**MAEA Protein MAEA homolog in Arabidopsis thaliana [Q9M2V9]**

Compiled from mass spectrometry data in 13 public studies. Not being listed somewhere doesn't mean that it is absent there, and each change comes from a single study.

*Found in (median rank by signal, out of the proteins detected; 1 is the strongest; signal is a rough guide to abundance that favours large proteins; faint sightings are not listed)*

mature pollen | #1000 of 3700 (1 study)
seedling | #2700 of 6100 (3 studies, 2000 to 3100)
root | #3000 of 7600 (3 studies, 2800 to 3700)
cell suspension culture | #2500 of 4800 (1 study)
whole plant | #4400 of 8400 (2 studies, 3200 to 5500)
seed | #4200 of 7800 (1 study)

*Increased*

pNHP1 line vs wild type, in leaves of 28-day-old Arabidopsis thaliana plants: 1.9× (n=3)
pNHP2 line vs wild type, in leaves of 28-day-old Arabidopsis thaliana plants: 1.8× (n=3)

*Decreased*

imbibed (48 h) vs after-ripened seeds, monosomal fraction, in seeds of Arabidopsis thaliana accession Cvi-0: 3.2× (n=3)